Whole-cell proteome of human MDA-MB-231 breast cancer cells [1-302 of 6355]

MDA-MB-231 is a triple-negative human breast cancer cell line with mesenchymal-like features. The cells were treated for 5 hours with DMSO or with 1 µM of one of several cyclin K degraders, and whole-cell lysates were analysed; all conditions are pooled here. These compounds are molecular glues: they bind the kinase CDK12 and recruit the DDB1–CUL4–RBX1 ubiquitin ligase to the CDK12–cyclin K complex, which leads to ubiquitination and destruction of cyclin K.

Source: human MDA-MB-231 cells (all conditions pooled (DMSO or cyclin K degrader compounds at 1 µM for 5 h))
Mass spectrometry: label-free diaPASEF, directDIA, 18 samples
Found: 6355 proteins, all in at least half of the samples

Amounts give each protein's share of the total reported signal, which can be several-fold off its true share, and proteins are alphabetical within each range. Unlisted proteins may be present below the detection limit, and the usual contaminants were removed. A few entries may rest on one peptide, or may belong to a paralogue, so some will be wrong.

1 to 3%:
gene	protein id	name
GAPDH	P04406	Glyceraldehyde-3-phosphate dehydrogenase

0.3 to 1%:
gene	accession	protein
ACTG1	P63261	Actin, cytoplasmic 2
AHNAK	Q09666	Neuroblast differentiation-associated protein AHNAK
ALDOA	P04075	Fructose-bisphosphate aldolase A
ANXA2	P07355	Annexin A2
ANXA5	P08758	Annexin A5
CFL1	P23528	Cofilin-1
CLIC1	O00299	Chloride intracellular channel protein 1
EEF1A1	P68104	Elongation factor 1-alpha 1
ENO1	P06733	Alpha-enolase
ENO2	P09104	Gamma-enolase
H2AC20/H2AC18	Q16777	Histone H2A type 2-C
H2BC12/H2BC12L/H2BC5/…	O60814	Histone H2B type 1-K
HSP90AA1	P07900	Heat shock protein HSP 90-alpha
HSP90AB1	P08238	Heat shock protein HSP 90-beta
HSPA8	P11142	Heat shock cognate 71 kDa protein
LDHA	P00338	L-lactate dehydrogenase A chain
LGALS1	P09382	Galectin-1
MT2A	P02795	Metallothionein-2
PFN1	P07737	Profilin-1
PGK1	P00558	Phosphoglycerate kinase 1
PKM	P14618	Pyruvate kinase PKM
PPIA	P62937	Peptidyl-prolyl cis-trans isomerase A
TUBA1B	P68363	Tubulin alpha-1B chain
TUBB	P07437	Tubulin beta chain
TUBB4B	P68371	Tubulin beta-4B chain
TXN	P10599	Thioredoxin
VIM	P08670	Vimentin
YWHAZ	P63104	14-3-3 protein zeta/delta

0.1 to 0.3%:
gene name	protein id	description
ACTN1	P12814	Alpha-actinin-1
ACTN4	O43707	Alpha-actinin-4
ANXA1	P04083	Annexin A1
ARHGDIA	P52565	Rho GDP-dissociation inhibitor 1
CALR	P27797	Calreticulin
CAP1	Q01518	Adenylyl cyclase-associated protein 1
CAPN2	P17655	Calpain-2 catalytic subunit
CCAR2	Q8N163	Cell cycle and apoptosis regulator protein 2
CCS	O14618	Copper chaperone for superoxide dismutase
CCT3	P49368	T-complex protein 1 subunit gamma
CCT6B	Q92526	T-complex protein 1 subunit zeta-2
CFL2	Q9Y281	Cofilin-2
CTSD	P07339	Cathepsin D
DDX17	Q92841	Probable ATP-dependent RNA helicase DDX17
DHX29	Q7Z478	ATP-dependent RNA helicase DHX29
DPYSL2	Q16555	Dihydropyrimidinase-related protein 2
DUSP15	Q9H1R2	Dual specificity protein phosphatase 15
EEA1	Q15075	Early endosome antigen 1
EEF1B2	P24534	Elongation factor 1-beta
EEF1D	P29692	Elongation factor 1-delta
EEF1G	P26641	Elongation factor 1-gamma
EEF2	P13639	Elongation factor 2
EIF4A1	P60842	Eukaryotic initiation factor 4A-I
EIF4H	Q15056	Eukaryotic translation initiation factor 4H
EIF5A	P63241	Eukaryotic translation initiation factor 5A-1
EIF6	P56537	Eukaryotic translation initiation factor 6
FLNA	P21333	Filamin-A
FLNB	O75369	Filamin-B
GDI2	P50395	Rab GDP dissociation inhibitor beta
GSTO1	P78417	Glutathione S-transferase omega-1
GSTP1	P09211	Glutathione S-transferase P
H1-4	P10412	Histone H1.4
HECTD1	Q9ULT8	E3 ubiquitin-protein ligase HECTD1
HLA-A	P04439	HLA class I histocompatibility antigen, A alpha chain
HMGA1	P17096	High mobility group protein HMG-I/HMG-Y
HMGB1	P09429	High mobility group protein B1
HNRNPA1	P09651	Heterogeneous nuclear ribonucleoprotein A1
HNRNPA2B1	P22626	Heterogeneous nuclear ribonucleoproteins A2/B1
HNRNPAB	Q99729	Heterogeneous nuclear ribonucleoprotein A/B
HNRNPC	P07910	Heterogeneous nuclear ribonucleoproteins C1/C2
HNRNPD	Q14103	Heterogeneous nuclear ribonucleoprotein D0
HNRNPDL	O14979	Heterogeneous nuclear ribonucleoprotein D-like
HNRNPH1	P31943	Heterogeneous nuclear ribonucleoprotein H
HNRNPK	P61978	Heterogeneous nuclear ribonucleoprotein K
HNRNPM	P52272	Heterogeneous nuclear ribonucleoprotein M
HNRNPU	Q00839	Heterogeneous nuclear ribonucleoprotein U
HSP90B1	P14625	Endoplasmin
HSPA1A	P0DMV8	Heat shock 70 kDa protein 1A
HSPA5	P11021	Endoplasmic reticulum chaperone BiP
HSPD1	P10809	60 kDa heat shock protein, mitochondrial
HSPE1	P61604	10 kDa heat shock protein, mitochondrial
KIF5C	O60282	Kinesin heavy chain isoform 5C
KRT18	P05783	Keratin, type I cytoskeletal 18
KRT7	P08729	Keratin, type II cytoskeletal 7
KRT8	P05787	Keratin, type II cytoskeletal 8
LASP1	Q14847	LIM and SH3 domain protein 1
LDHB	P07195	L-lactate dehydrogenase B chain
LMNA	P02545	Prelamin-A/C
MDH1	P40925	Malate dehydrogenase, cytoplasmic
MDH2	P40926	Malate dehydrogenase, mitochondrial
MIF	P14174	Macrophage migration inhibitory factor
MSN	P26038	Moesin
MYH9	P35579	Myosin-9
MYL12B/MYL12A	O14950	Myosin regulatory light chain 12B
NACA	E9PAV3	Nascent polypeptide-associated complex subunit alpha, muscle-specific form
NAMPT	P43490	Nicotinamide phosphoribosyltransferase
NAP1L1	P55209	Nucleosome assembly protein 1-like 1
NCL	P19338	Nucleolin
NME2	P22392	Nucleoside diphosphate kinase B
NPM1	P06748	Nucleophosmin
NT5E	P21589	5'-nucleotidase
P4HB	P07237	Protein disulfide-isomerase
PA2G4	Q9UQ80	Proliferation-associated protein 2G4
PABPC1	P11940	Polyadenylate-binding protein 1
PAICS	P22234	Bifunctional phosphoribosylaminoimidazole carboxylase/phosphoribosylaminoimidazole succinocarboxamide synthetase
PCBP1	Q15365	Poly(rC)-binding protein 1
PCBP2	Q15366	Poly(rC)-binding protein 2
PDIA3	P30101	Protein disulfide-isomerase A3
PEBP1	P30086	Phosphatidylethanolamine-binding protein 1
PGAM1	P18669	Phosphoglycerate mutase 1
PLCB3	Q01970	1-phosphatidylinositol 4,5-bisphosphate phosphodiesterase beta-3
PLEC	Q15149	Plectin
POTEI	P0CG38	POTE ankyrin domain family member I
PPIB	P23284	Peptidyl-prolyl cis-trans isomerase B
PRDX1	Q06830	Peroxiredoxin-1
PRDX6	P30041	Peroxiredoxin-6
PSME1	Q06323	Proteasome activator complex subunit 1
PTGES3	Q15185	Prostaglandin E synthase 3
QXUBXX	QXUBXX	
RACK1	P63244	Small ribosomal subunit protein RACK1
RAN	P62826	GTP-binding nuclear protein Ran
RDX	P35241	Radixin
RPL11	P62913	Large ribosomal subunit protein uL5
RPL12	P30050	Large ribosomal subunit protein uL11
RPL13A	P40429	Large ribosomal subunit protein uL13
RPL15	P61313	Large ribosomal subunit protein eL15
RPL18	Q07020	Large ribosomal subunit protein eL18
RPL19	P84098	Large ribosomal subunit protein eL19
RPL27A	P46776	Large ribosomal subunit protein uL15
RPL4	P36578	Large ribosomal subunit protein uL4
RPL6	Q02878	Large ribosomal subunit protein eL6
RPL7	P18124	Large ribosomal subunit protein uL30
RPLP0	P05388	Large ribosomal subunit protein uL10
RPLP2	P05387	Large ribosomal subunit protein P2
RPS12	P25398	Small ribosomal subunit protein eS12
RPS18	P62269	Small ribosomal subunit protein uS13
RPS19	P39019	Small ribosomal subunit protein eS19
RPS25	P62851	Small ribosomal subunit protein eS25
RPS3	P23396	Small ribosomal subunit protein uS3
RPS4X	P62701	Small ribosomal subunit protein eS4, X isoform
RPS7	P62081	Small ribosomal subunit protein eS7
RPS8	P62241	Small ribosomal subunit protein eS8
RPSA	P08865	Small ribosomal subunit protein uS2
S100A10	P60903	Protein S100-A10
S100A11	P31949	Protein S100-A11
S100A6	P06703	Protein S100-A6
SET	Q01105	Protein SET
SLC25A5	P05141	ADP/ATP translocase 2
SRSF1	Q07955	Serine/arginine-rich splicing factor 1
STIP1	P31948	Stress-induced-phosphoprotein 1
STMN1	P16949	Stathmin
SUMO3/SUMO2/SUMO4	P55854	Small ubiquitin-related modifier 3
TAF15	Q92804	TATA-binding protein-associated factor 2N
TAGLN2	P37802	Transgelin-2
TALDO1	P37837	Transaldolase
TGM2	P21980	Protein-glutamine gamma-glutamyltransferase 2
TKT	P29401	Transketolase
TPI1	P60174	Triosephosphate isomerase
TPM3	P06753	Tropomyosin alpha-3 chain
TPM4	P67936	Tropomyosin alpha-4 chain
TUBA1C	Q9BQE3	Tubulin alpha-1C chain
TUBB3	Q13509	Tubulin beta-3 chain
TUBB4A	P04350	Tubulin beta-4A chain
VCP	P55072	Transitional endoplasmic reticulum ATPase
WDR1	O75083	WD repeat-containing protein 1
XRCC5	P13010	X-ray repair cross-complementing protein 5
XRCC6	P12956	X-ray repair cross-complementing protein 6
YWHAB	P31946	14-3-3 protein beta/alpha
YWHAE	P62258	14-3-3 protein epsilon
YWHAG	P61981	14-3-3 protein gamma
YWHAQ	P27348	14-3-3 protein theta

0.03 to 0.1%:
gene	accession	protein
ACTR3	P61158	Actin-related protein 3
ADH5	P11766	Alcohol dehydrogenase class-3
ANP32A	P39687	Acidic leucine-rich nuclear phosphoprotein 32 family member A
ANP32B	Q92688	Acidic leucine-rich nuclear phosphoprotein 32 family member B
ANXA6	P08133	Annexin A6
APEX1	P27695	DNA repair nuclease/redox regulator APEX1
ARF1	P84077	ADP-ribosylation factor 1
ARHGDIB	P52566	Rho GDP-dissociation inhibitor 2
ARPC4	P59998	Actin-related protein 2/3 complex subunit 4
ATP1A1	P05023	Sodium/potassium-transporting ATPase subunit alpha-1
ATP5F1A	P25705	ATP synthase F(1) complex subunit alpha, mitochondrial
C11orf68	Q9H3H3	UPF0696 protein C11orf68
CALU	O43852	Calumenin
CANX	P27824	Calnexin
CAPG	P40121	Macrophage-capping protein
CAPZA1	P52907	F-actin-capping protein subunit alpha-1
CAVIN1	Q6NZI2	Caveolae-associated protein 1
CBX3	Q13185	Chromobox protein homolog 3
CCT2	P78371	T-complex protein 1 subunit beta
CCT5	P48643	T-complex protein 1 subunit epsilon
CCT6A	P40227	T-complex protein 1 subunit zeta
CCT7	Q99832	T-complex protein 1 subunit eta
CCT8	P50990	T-complex protein 1 subunit theta
CD44	P16070	CD44 antigen
CDK5	Q00535	Cyclin-dependent kinase 5
CLTC	Q00610	Clathrin heavy chain 1
CMYA5	Q8N3K9	Cardiomyopathy-associated protein 5
CNN3	Q15417	Calponin-3
CORO1C	Q9ULV4	Coronin-1C
CSE1L	P55060	Exportin-2
CSTB	P04080	Cystatin-B
DDX39A	O00148	ATP-dependent RNA helicase DDX39A
DDX5	P17844	Probable ATP-dependent RNA helicase DDX5
DHX9	Q08211	ATP-dependent RNA helicase A
DNAJB6	O75190	DnaJ homolog subfamily B member 6
DSTN	P60981	Destrin
EFTUD2	Q15029	116 kDa U5 small nuclear ribonucleoprotein component
EIF1	P41567	Eukaryotic translation initiation factor 1
EIF4G1	Q04637	Eukaryotic translation initiation factor 4 gamma 1
ERH	P84090	Enhancer of rudimentary homolog
ERP29	P30040	Endoplasmic reticulum resident protein 29
EZR	P15311	Ezrin
FAU	P62861	Ubiquitin-like FUBI-ribosomal protein eS30 fusion protein
FLNC	Q14315	Filamin-C
GANAB	Q14697	Neutral alpha-glucosidase AB
GLO1	Q04760	Lactoylglutathione lyase
GPI	P06744	Glucose-6-phosphate isomerase
HMGB3	O15347	High mobility group protein B3
HNRNPF	P52597	Heterogeneous nuclear ribonucleoprotein F
HNRNPL	P14866	Heterogeneous nuclear ribonucleoprotein L
HSPA1L	P34931	Heat shock 70 kDa protein 1-like
HSPA4	P34932	Heat shock 70 kDa protein 4
HSPA9	P38646	Stress-70 protein, mitochondrial
HSPH1	Q92598	Heat shock protein 105 kDa
HYOU1	Q9Y4L1	Hypoxia up-regulated protein 1
ILF2	Q12905	Interleukin enhancer-binding factor 2
ILF3	Q12906	Interleukin enhancer-binding factor 3
IMPDH2	P12268	Inosine-5'-monophosphate dehydrogenase 2
ITGB1	P05556	Integrin beta-1
ITM2C	Q9NQX7	Integral membrane protein 2C
KHSRP	Q92945	Far upstream element-binding protein 2
KRT19	P08727	Keratin, type I cytoskeletal 19
LARS1	Q9P2J5	Leucine--tRNA ligase, cytoplasmic
MAPRE1	Q15691	Microtubule-associated protein RP/EB family member 1
MYL6	P60660	Myosin light polypeptide 6
NDUFV2	P19404	NADH dehydrogenase [ubiquinone] flavoprotein 2, mitochondrial
NONO	Q15233	Non-POU domain-containing octamer-binding protein
NUDT5	Q9UKK9	ADP-sugar pyrophosphatase
OPA1	O60313	Dynamin-like GTPase OPA1, mitochondrial
PCNA	P12004	Proliferating cell nuclear antigen
PFKP	Q01813	ATP-dependent 6-phosphofructokinase, platelet type
PHB1	P35232	Prohibitin 1
PHB2	Q99623	Prohibitin-2
PLIN3	O60664	Perilipin-3
PLS3	P13797	Plastin-3
PLXNA1	Q9UIW2	Plexin-A1
PPA1	Q15181	Inorganic pyrophosphatase
PRDX2	P32119	Peroxiredoxin-2
PRDX3	P30048	Thioredoxin-dependent peroxide reductase, mitochondrial
PRDX5	P30044	Peroxiredoxin-5, mitochondrial
PRKCSH	P14314	Glucosidase 2 subunit beta
PSMA7	O14818	Proteasome subunit alpha type-7
PTBP1	P26599	Polypyrimidine tract-binding protein 1
PTMA	P06454	Prothymosin alpha
RANBP1	P43487	Ran-specific GTPase-activating protein
RBBP4	Q09028	Histone-binding protein RBBP4
RBMX	P38159	RNA-binding motif protein, X chromosome
RHOC	P08134	Rho-related GTP-binding protein RhoC
RNH1	P13489	Ribonuclease inhibitor
RPL13	P26373	Large ribosomal subunit protein eL13
RPL22	P35268	Large ribosomal subunit protein eL22
RPL23	P62829	Large ribosomal subunit protein uL14
RPL23A	P62750	Large ribosomal subunit protein uL23
RPL3	P39023	Large ribosomal subunit protein uL3
RPL30	P62888	Large ribosomal subunit protein eL30
RPL36	Q9Y3U8	Large ribosomal subunit protein eL36
RPL5	P46777	Large ribosomal subunit protein uL18
RPL7A	P62424	Large ribosomal subunit protein eL8
RPL9	P32969	Large ribosomal subunit protein uL6
RPS13	P62277	Small ribosomal subunit protein uS15
RPS14	P62263	Small ribosomal subunit protein uS11
RPS16	P62249	Small ribosomal subunit protein uS9
RPS2	P15880	Small ribosomal subunit protein uS5
RPS21	P63220	Small ribosomal subunit protein eS21
RPS23	P62266	Small ribosomal subunit protein uS12
RPS27	P42677	Small ribosomal subunit protein eS27
RPS28	P62857	Small ribosomal subunit protein eS28
RPS3A	P61247	Small ribosomal subunit protein eS1
RPS5	P46782	Small ribosomal subunit protein uS7
RPS6	P62753	Small ribosomal subunit protein eS6
RPS9	P46781	Small ribosomal subunit protein uS4
S100A4	P26447	Protein S100-A4
SERPINH1	P50454	Serpin H1
SFPQ	P23246	Splicing factor, proline- and glutamine-rich
SLC25A3	Q00325	Solute carrier family 25 member 3
SNRPD2	P62316	Small nuclear ribonucleoprotein Sm D2
SNU13	P55769	NHP2-like protein 1
SRSF2	Q01130	Serine/arginine-rich splicing factor 2
SRSF3	P84103	Serine/arginine-rich splicing factor 3
SUB1	P53999	Activated RNA polymerase II transcriptional coactivator p15
SYNCRIP	O60506	Heterogeneous nuclear ribonucleoprotein Q
TARS1	P26639	Threonine--tRNA ligase 1, cytoplasmic
TCP1	P17987	T-complex protein 1 subunit alpha
TPD52L2	O43399	Tumor protein D54
TUBB6	Q9BUF5	Tubulin beta-6 chain
TXNDC17	Q9BRA2	Thioredoxin domain-containing protein 17
U2AF2	P26368	Splicing factor U2AF 65 kDa subunit
UBE2N	P61088	Ubiquitin-conjugating enzyme E2 N
UBE2V1	Q13404	Ubiquitin-conjugating enzyme E2 variant 1
VCL	P18206	Vinculin
YBX1	P67809	Y-box-binding protein 1
YBX3	P16989	Y-box-binding protein 3

Glycolytic enzymes (GAPDH, alpha-enolase, phosphoglycerate kinase 1, lactate dehydrogenase A, aldolase A), tubulins, cytoplasmic actin, histones, translation elongation factors and HSP90/HSC70 chaperones dominate the top of the list, as expected for a cultured cell lysate. Vimentin, galectin-1, annexins A1 and A2 and transglutaminase 2 rank highly, in keeping with the mesenchymal character of this line. Because treated and control cells are pooled, the list describes the line in general rather than any single condition.